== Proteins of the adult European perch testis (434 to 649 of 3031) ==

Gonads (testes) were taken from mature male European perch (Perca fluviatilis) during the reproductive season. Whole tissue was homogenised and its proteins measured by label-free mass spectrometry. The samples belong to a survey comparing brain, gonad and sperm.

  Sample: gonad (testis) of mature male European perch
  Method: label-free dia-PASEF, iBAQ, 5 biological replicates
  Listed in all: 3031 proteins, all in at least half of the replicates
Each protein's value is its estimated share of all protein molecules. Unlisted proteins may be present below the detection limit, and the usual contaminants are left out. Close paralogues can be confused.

Myeloid leukemia factor 1 (A0A6A5FNV6): 0.018%, seen in 4 of 5; Voltage-dependent calcium channel gamma-2 subunit (A0A484CID0): 0.017%; N-acetylated alpha-linked acidic dipeptidase 2 (PFLUV_G00021130): 0.017%; Chibby homolog 1 (A0A6A5DPU9): 0.017%; Ferritin (A0A484DPD8): 0.017%; Cadherin-1 (PFLUV_G00226860): 0.017%; phosphopyruvate hydratase (A0A484D8L9): 0.017%; Basigin (PFLUV_G00112230): 0.017%, seen in 4 of 5; Glutathione peroxidase (A0A6A5FC94): 0.017%; Pyridoxal kinase (PFLUV_G00143200): 0.017%, seen in 3 of 5; Succinate-semialdehyde dehydrogenase (A0A6A5FCJ5): 0.017%; Ubiquitin-like-conjugating enzyme ATG3 (A0A6A5DTZ3): 0.017%, seen in 4 of 5; Small ribosomal subunit protein uS7 (A0A6A5E155): 0.017%; RRM domain-containing protein (EPR50_G00109760): 0.017%; PARK2 co-regulated (A0A484CB96): 0.017%; Protein MIX23 (A0A6A5E4E0): 0.017%; Serpin domain-containing protein (PFLUV_G00077140): 0.017%, seen in 4 of 5; Leucine-rich repeat-containing protein 71 (A0A6A5EH42): 0.017%, seen in 4 of 5; EF-hand domain-containing protein (A0A6A5DWE2): 0.017%; HBS1-like protein (EPR50_G00187390): 0.016%; IF rod domain-containing protein (PFLUV_G00197310): 0.016%; Retinal rod rhodopsin-sensitive cGMP 3',5'-cyclic phosphodiesterase subunit delta (A0A6A5F9K4): 0.016%; Uncharacterized protein (PFLUV_G00066000): 0.016%, seen in 4 of 5; VIT domain-containing protein (A0A6A5FPC9): 0.016%; Agrin (EPR50_G00079800): 0.016%; VWFA domain-containing protein (A0A6A5FAS6): 0.016%.
Ras-related C3 botulinum toxin substrate 1 (A0A484CNW3): 0.016%, seen in 3 of 5; Hyaluronan/mRNA-binding protein domain-containing protein (A0A6A5E439): 0.016%; Deoxyribonuclease-2-alpha (PFLUV_G00206790): 0.016%; Enoyl reductase (ER) domain-containing protein (A0A6A5ELI9): 0.016%, seen in 4 of 5; D-lactate dehydrogenase (cytochrome) (A0A6A5FCP1): 0.016%; WH1 domain-containing protein (A0A484DHY2): 0.016%; SAM domain-containing protein (A0A6A5EKH7): 0.015%; USP domain-containing protein (A0A484D775): 0.015%; Outer dynein arm-docking complex subunit 4 (A0A6A5EZ27): 0.015%; Nucleoporin 58 (A0A6A5DNC8): 0.015%; Glyoxalase domain-containing protein 5 (PFLUV_G00121410): 0.015%; Serine/threonine-protein phosphatase (A0A6A5EH12): 0.015%; Cobalamin adenosyltransferase-like domain-containing protein (A0A6A5EIH0): 0.015%; Carbonic anhydrase (A0A6A5E429): 0.015%, seen in 4 of 5; Cathepsin S (EPR50_G00059570): 0.015%; Succinate dehydrogenase [ubiquinone] iron-sulfur subunit, mitochondrial (A0A6A5ER00): 0.015%; Voltage-dependent anion-selective channel protein 1 (A0A6A5DUU2): 0.015%; Transgelin (PFLUV_G00193720): 0.015%, seen in 4 of 5; Dehydrogenase/reductase SDR family member 11 (A0A6A5ES81): 0.015%; Methanethiol oxidase (PFLUV_G00092280): 0.015%; 14-3-3 protein epsilon (A0A6A5FJY5): 0.015%; Annexin (A0A6A5FRW2): 0.015%; aldehyde dehydrogenase (NAD(+)) (A0A6A5E9K4): 0.015%; Uncharacterized protein (PFLUV_G00234780): 0.015%; A kinase-anchoring proteins AKAP-5 and AKAP-12 calmodulin (CaM)-binding domain-containing protein (A0A6A5E7N4): 0.015%; Parvalbumin (A0A6A5FPP2): 0.014%.
SH3 domain-containing protein (A0A6A5DMM5): 0.014%; Tubulin polymerization-promoting protein family member 3 (A0A6A5FNP9): 0.014%; SH3 domain-containing protein (A0A6A5FFW6): 0.014%; Heat shock cognate 70 (A0A484DBP7): 0.014%; Apolipoprotein D (A0A6A5EH30): 0.014%; Selenoprotein J (A0A6A5EYC6): 0.014%; Zyxin (A0A484D885): 0.014%; Transketolase (A0A6A5FMT5): 0.014%; Serine/threonine-protein phosphatase (A0A6A5FBI1): 0.014%; MHC class I-like antigen recognition-like domain-containing protein (PFLUV_G00116270): 0.014%; Annexin (A0A6A5EB36): 0.014%; Macrophage migration inhibitory factor (A0A6A5E6V7): 0.014%; Lipocalin/cytosolic fatty-acid binding domain-containing protein (PFLUV_G00160990): 0.013%; Integrin beta (A0A484CPS4): 0.013%; Caspase-6 (A0A6A5FRQ2): 0.013%; Epidermal growth factor receptor substrate 15 (A0A484CZV7): 0.013%; LIM and SH3 domain protein 1 (A0A6A5EN51): 0.013%, seen in 4 of 5; Uncharacterized protein (A0A484CJE5): 0.013%; RRM domain-containing protein (A0A6A5ETZ7): 0.013%; Annexin (A0A6A5DTL9): 0.013%; Occludin (A0A6A5E8X8): 0.013%; MSP domain-containing protein (A0A6A5FCZ4): 0.013%; Acireductone dioxygenase (A0A6A5EGR0): 0.013%; Protein S100 (PFLUV_G00157250): 0.013%, seen in 4 of 5; Uncharacterized protein (EPR50_G00132350): 0.013%; Septin-type G domain-containing protein (A0A6A5EJ98): 0.013%.
Peroxisomal membrane protein PEX14 (A0A484D5V8): 0.013%; Uncharacterized protein (PFLUV_G00247820): 0.013%; Somatotropin (gh): 0.013%; ATP synthase subunit (A0A6A5DVI6): 0.013%, seen in 4 of 5; Single-stranded DNA-binding protein, mitochondrial (A0A484BZ54): 0.013%; Fumarylacetoacetase (A0A6A5FB64): 0.013%; Mitochondrial NADH dehydrogenase flavoprotein 1 (A0A484CKP5): 0.013%; Radial spoke head protein 9 homolog (A0A484C8P7): 0.013%; ADF-H domain-containing protein (A0A484CMT1): 0.013%, seen in 4 of 5; RGS domain-containing protein (A0A6A5E8K2): 0.012%; Retinal dehydrogenase 2 (A0A6A5FC66): 0.012%; Uncharacterized protein (A0A484CN17): 0.012%, seen in 3 of 5; Ectonucleoside triphosphate diphosphohydrolase 1 (A0A6A5E3P2): 0.012%, seen in 4 of 5; Transaldolase (A0A6A5FEC9): 0.012%; ribose-5-phosphate isomerase (A0A6A5E6Z2): 0.012%; Protein LZIC (A0A6A5FFG6): 0.012%, seen in 4 of 5; Glia maturation factor (A0A6A5DQM9): 0.012%, seen in 4 of 5; Eukaryotic translation initiation factor 3 subunit C (A0A6A5EIZ3): 0.012%; Endophilin-B1 (A0A6A5DV83): 0.012%; Peroxiredoxin-6 (A0A6A5E407): 0.012%; Ig-like domain-containing protein (PFLUV_G00273650): 0.012%; t-SNARE coiled-coil homology domain-containing protein (A0A6A5E3A7): 0.012%; Parvalbumin (EPR50_G00156790): 0.012%; 3-hydroxyacyl-CoA dehydrogenase type-2 (PFLUV_G00053220): 0.012%; Biotinidase (A0A484CSN8): 0.012%; Apolipoprotein M (A0A6A5FQ73): 0.011%.
C-type lectin domain-containing protein (A0A6A5FHQ1): 0.011%, seen in 3 of 5; Rae1 protein homolog (A0A6A5FH33): 0.011%, seen in 4 of 5; Dynamin-type G domain-containing protein (A0A6A5F9Z3): 0.011%; Stathmin (A0A6A5F045): 0.011%, seen in 4 of 5; small monomeric GTPase (A0A6A5E420): 0.011%, seen in 4 of 5; UV excision repair protein RAD23 (A0A6A5ELW3): 0.011%, seen in 3 of 5; Uncharacterized protein (PFLUV_G00002350): 0.011%; Protein lin-7 homolog (A0A484DR90): 0.011%, seen in 4 of 5; T-complex protein 1 subunit beta (A0A6A5E1Q7): 0.011%; Peptidyl-prolyl cis-trans isomerase (A0A7G9ISA4): 0.011%; Bleomycin hydrolase (A0A6A5EX61): 0.011%; Stathmin-4 (A0A6A5FAT4): 0.011%; LIM zinc-binding domain-containing protein (A0A6A5F3W3): 0.011%; AAA+ ATPase domain-containing protein (A0A6A5EBI2): 0.011%; Glucagon / GIP / secretin / VIP family domain-containing protein (A0A6A5E728): 0.011%; LsmAD domain-containing protein (A0A484C8T3): 0.011%; NADH dehydrogenase [ubiquinone] iron-sulfur protein 5 (A0A484CRJ1): 0.011%, seen in 4 of 5; Glutathione reductase (A0A6A5F411): 0.011%; Translin (A0A6A5EKP7): 0.011%, seen in 4 of 5; Heat shock cognate 70 (PFLUV_G00023950): 0.011%; Uncharacterized protein (PFLUV_G00218440): 0.011%; Arpin (A0A6A5FG38): 0.011%; Fumarylacetoacetase-like C-terminal domain-containing protein (A0A6A5FHC1): 0.011%; Chromo domain-containing protein (A0A6A5EQT9): 0.011%, seen in 4 of 5; ADP/ATP translocase (A0A6A5EWC6): 0.011%; Nocturnin (A0A484CXY5): 0.011%.
WW domain-binding protein 4 (EPR50_G00239110): 0.011%, seen in 4 of 5; Proteasome subunit beta (A0A6A5EDM3): 0.011%, seen in 4 of 5; Apolipoprotein A-IV a (EPR50_G00146420): 0.011%, seen in 3 of 5; DM14 domain-containing protein (A0A6A5FRH5): 0.011%; ATP synthase subunit e, mitochondrial (A0A6A5EEG3): 0.01%, seen in 4 of 5; Myelin basic protein (A0A6A5EHI8): 0.01%; PX domain-containing protein (A0A6A5EJ82): 0.01%; SH3 domain-containing protein (A0A6A5EMF7): 0.01%; Uncharacterized protein (EPR50_G00155690): 0.01%; Glial fibrillary acidic protein (A0A6A5EUY3): 0.01%; Phosphoglycerate mutase (A0A6A5EA76): 0.01%; BAG family molecular chaperone regulator 3 (A0A6A5EAC8): 0.01%; Cellular retinoic acid-binding protein 1 (A0A6A5F7X0): 0.01%, seen in 4 of 5; Protein THEM6 (A0A6A5ENG8): 0.01%; Complexin-2 (A0A6A5E892): 0.01%, seen in 4 of 5; Hsp90 co-chaperone Cdc37 (A0A6A5EFQ9): 0.01%; Prefoldin subunit 6 (A0A6A5ETJ9): 0.01%; Uncharacterized protein (EPR50_G00058660): 0.01%; Reticulon (A0A6A5DR86): 0.01%; ACB domain-containing protein (PFLUV_G00259710): 0.0098%; Heart- and neural crest derivatives-expressed protein 2 (A0A6A5FSM1): 0.0097%, seen in 4 of 5; Beta-crystallin B2 (EPR50_G00047780): 0.0097%; Uncharacterized protein (EPR50_G00232530): 0.0096%; J domain-containing protein (A0A6A5F6J9): 0.0096%; creatine kinase (EPR50_G00209180): 0.0095%, seen in 4 of 5; Gamma-synuclein (A0A484CI60): 0.0095%, seen in 3 of 5.
NADH dehydrogenase 1 alpha subcomplex subunit 4 (A0A6A5EUX4): 0.0095%; Fructose-bisphosphate aldolase (A0A6A5EGU5): 0.0094%, seen in 4 of 5; Vinexin-like (PFLUV_G00076090): 0.0094%; Aldehyde dehydrogenase domain-containing protein (A0A6A5E4H5): 0.0094%; Purine-rich element binding protein Aa (A0A6A5E795): 0.0094%; PDZ and LIM domain protein 1 (A0A484CAQ3): 0.0094%; Uncharacterized protein (PFLUV_G00171010): 0.0094%; MAP7 domain-containing protein (A0A6A5EDW5): 0.0093%, seen in 4 of 5; EH domain-containing protein 2 (A0A484DJ91): 0.0093%; Calcineurin B homologous protein 1 (A0A484C6G3): 0.0093%; Hypoxanthine phosphoribosyltransferase (A0A6A5F234): 0.0092%, seen in 4 of 5; Cell division control protein 42 homolog (A0A6A5F3U9): 0.0092%, seen in 3 of 5; Protein dpy-30 homolog (PFLUV_G00240730): 0.0092%; Succinate dehydrogenase [ubiquinone] flavoprotein subunit, mitochondrial (A0A6A5FDB8): 0.0091%; CYTH domain-containing protein (A0A6A5DNA6): 0.0091%; Beta-hexosaminidase (A0A6A5EUC0): 0.0091%, seen in 4 of 5; Cytochrome c oxidase subunit 7A2, mitochondrial (A0A6A5DT29): 0.009%, seen in 3 of 5; N-acyl-aliphatic-L-amino acid amidohydrolase (A0A6A5FM01): 0.009%; Guanine nucleotide-binding protein G(I)/G(S)/G(T) subunit beta-1 (A0A6A5FLJ0): 0.0089%; Heart- and neural crest derivatives-expressed protein 1 (A0A484CNF5): 0.0089%; BZIP domain-containing protein (A0A6A5E8Q7): 0.0088%; 26S proteasome non-ATPase regulatory subunit 4 (A0A6A5F390): 0.0088%; Charged multivesicular body protein 6 (A0A484C256): 0.0088%, seen in 3 of 5; Exocyst complex component 5 (A0A6A5EFR3): 0.0087%; Protein AMBP (A0A484CIZ1): 0.0087%, seen in 3 of 5; thioredoxin-disulfide reductase (A0A6A5FG54): 0.0086%, seen in 4 of 5.
Cyclic nucleotide-binding domain-containing protein (PFLUV_G00242940): 0.0086%; Complexin-1 (A0A6A5E877): 0.0086%, seen in 3 of 5; Dynein axonemal intermediate chain 1 (A0A6A5FHA3): 0.0086%; Galectin (EPR50_G00207930): 0.0085%, seen in 3 of 5; Uncharacterized protein (A0A6A5ESU1): 0.0085%, seen in 4 of 5; Uncharacterized protein (EPR50_G00193130): 0.0085%; UBX domain-containing protein (A0A6A5F997): 0.0084%; Histidine kinase/HSP90-like ATPase domain-containing protein (A0A484CAQ6): 0.0084%; Actin-associated protein FAM107A (A0A6A5FL53): 0.0084%, seen in 3 of 5; DnaJ homolog subfamily C member 1 (PFLUV_G00128150): 0.0083%; 3-hydroxyisobutyrate dehydrogenase (A0A6A5EET4): 0.0083%; Parvalbumin (A0A6A5DQ91): 0.0083%; F5/8 type C domain-containing protein (EPR50_G00104900): 0.0083%; Arginine-hydroxylase NDUFAF5, mitochondrial (A0A6A5EXC9): 0.0082%; thioredoxin-disulfide reductase (EPR50_G00044500): 0.0082%; ATP synthase subunit b (A0A6A5FK01): 0.0082%; Tyrosine specific protein phosphatases domain-containing protein (A0A484D4Q1): 0.0082%; Carbonic anhydrase (EPR50_G00135210): 0.0082%; Hcy-binding domain-containing protein (A0A6A5FGP0): 0.0082%; J domain-containing protein (PFLUV_G00193750): 0.0082%; IF rod domain-containing protein (A0A6A5F023): 0.0081%; Nucleoporin NSP1-like C-terminal domain-containing protein (A0A6A5F508): 0.0081%; WD repeat-containing protein 37 (A0A484CR73): 0.0081%, seen in 4 of 5; glutathione transferase (A0A6A5EAF0): 0.008%, seen in 3 of 5; Methylthioribulose-1-phosphate dehydratase (APIP): 0.008%, seen in 3 of 5; Coiled-coil domain-containing protein 6 (A0A6A5EHY3): 0.008%.
FAM69 protein-kinase domain-containing protein (A0A6A5DNK0): 0.0079%; Myosin tail domain-containing protein (A0A484D1U6): 0.0079%; TRUD domain-containing protein (A0A484D2C4): 0.0079%; Centrosomal protein CCDC61 (A0A6A5ED17): 0.0079%; Serine/threonine-protein phosphatase (A0A6A5EA75): 0.0078%; Multifunctional methyltransferase subunit TRM112-like protein (A0A6A5F7I7): 0.0078%; NADH dehydrogenase [ubiquinone] 1 alpha subcomplex subunit 5 (A0A6A5DNV8): 0.0078%, seen in 4 of 5; Cytochrome c oxidase subunit 5B, mitochondrial (A0A6A5E5P8): 0.0078%, seen in 3 of 5.